Iron limitation versus nutrient-replete growth in Trichodesmium erythraeum IMS101 at 750 ppm CO2

Trichodesmium erythraeum IMS101 lines selected for about seven years at 750 ppm CO2 were grown either iron-limited (10 nM iron) or nutrient-replete (250 nM iron), both with 10 µM phosphate. The iron-limited cultures were produced by adding phosphate to cultures that had been co-limited by iron and phosphorus for about a year. Photosynthesis and nitrogen fixation both depend heavily on iron-containing proteins.

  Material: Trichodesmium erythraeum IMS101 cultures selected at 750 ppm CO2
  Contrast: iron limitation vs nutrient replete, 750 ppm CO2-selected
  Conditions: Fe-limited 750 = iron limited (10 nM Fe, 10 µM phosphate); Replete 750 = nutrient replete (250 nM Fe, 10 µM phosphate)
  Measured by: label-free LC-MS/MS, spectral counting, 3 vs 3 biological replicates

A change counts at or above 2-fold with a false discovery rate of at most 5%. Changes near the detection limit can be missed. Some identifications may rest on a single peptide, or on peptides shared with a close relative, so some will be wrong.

Of 1906 proteins tested, 4 were higher and 10 lower in “Fe-limited 750” than in “Replete 750”.

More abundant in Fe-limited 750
  gi|113477276 AMP-dependent synthetase and ligase; 7.5x, q=0.009
  gi|113475370 fructose-bisphosphate aldolase; 2.5x, q=0.003
  gi|113475349 flavodoxin FldA; 2.1x, q=0.009

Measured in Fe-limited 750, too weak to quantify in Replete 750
  gi|113475344 5-amino-6-(5-phosphoribosylamino)uracil reductase / diaminohydroxyphosphoribosylaminopyrimidine deaminase; 3/3 replicates

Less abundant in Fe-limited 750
  gi|113475731 mtnA gene product; 13x, q=0.05
  gi|113475322 photosystem I reaction center protein PsaF III; 3x, q=0.04
  gi|113474515 bifunctional aconitate hydratase 2/2-methylisocitrate dehydratase; 2.4x, q=0.04
  gi|113476213 ribulose-phosphate 3-epimerase; 2.2x, q=0.05
  gi|113477557 nitrogenase molybdenum-iron protein subunit alpha; 2.1x, q=0.02

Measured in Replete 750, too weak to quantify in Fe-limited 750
  gi|113476173 cytochrome c, class I; 3/3 replicates
  gi|113474972 photosystem I reaction center protein subunit XI; 3/3 replicates
  gi|113474725 2Fe-2S ferredoxin; 3/3 replicates
  gi|113476807 50S ribosomal protein L25; 3/3 replicates
  gi|113477931 2Fe-2S ferredoxin; 3/3 replicates

Flavodoxin, which can replace iron-sulfur ferredoxin, increases under iron limitation, while two 2Fe-2S ferredoxins fall below detection. Photosystem I subunits PsaF and subunit XI decrease or drop below detection, and the nitrogenase MoFe protein alpha subunit falls, consistent with economising on iron-rich complexes. An AMP-dependent synthetase/ligase shows the largest measured fold increase.